Vitis vinifera VIT_16s0098g01200 Probable 6-phosphogluconolactonase

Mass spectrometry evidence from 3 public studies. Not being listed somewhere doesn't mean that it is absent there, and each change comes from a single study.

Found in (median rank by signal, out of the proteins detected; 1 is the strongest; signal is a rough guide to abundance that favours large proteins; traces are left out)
• berry skin (Vitis vinifera with Vitis berlandieri with Vitis riparia) [rank 150 of 1000 (1 study)]
• leaf petiole [rank 360 of 3900 (1 study)]
• leaf petiole (Vitis vinifera with Grapevine red blotch virus) [rank 370 of 4000 (1 study)]
• berry skin (Vitis vinifera with Vitis labrusca) [rank 190 of 820 (1 study)]
• berry skin [rank 310 of 1000 (1 study)]
• young leaf [rank 570 of 2400 (1 study)]
• leaf (Vitis vinifera with Grapevine red blotch virus) [rank 680 of 3000 (1 study)]
• young leaf (Vitis vinifera with Grapevine red blotch virus) [rank 610 of 2400 (1 study)]
• leaf [rank 700 of 2900 (1 study)]
• berry mesocarp [rank 510 of 1400 (1 study)]

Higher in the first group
• veraison vs pre-veraison, in berry mesocarp of Niagara Rosada grapevine: 1.9× (n=3)
• post-veraison vs pre-veraison, in berry mesocarp of Niagara Rosada grapevine: 2.1× (n=3)